## Clostridioides difficile CD630_30130 (PTS system, mannose-specfic IIC component)

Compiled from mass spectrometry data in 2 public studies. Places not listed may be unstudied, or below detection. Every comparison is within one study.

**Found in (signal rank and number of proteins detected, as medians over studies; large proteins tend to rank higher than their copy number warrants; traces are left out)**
cultured cells — #480 of 1900 (1 study)

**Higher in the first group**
spores of Clostridioides difficile 630 vs vegetative cells of Clostridioides difficile 630 grown in culture | spores vs vegetative cells | 4.2× (n=3)

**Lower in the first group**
Clostridioides difficile 630 grown anaerobically in mGAM medium | co-culture with Agathobacter rectalis vs mono-culture | 5.8× (n=4)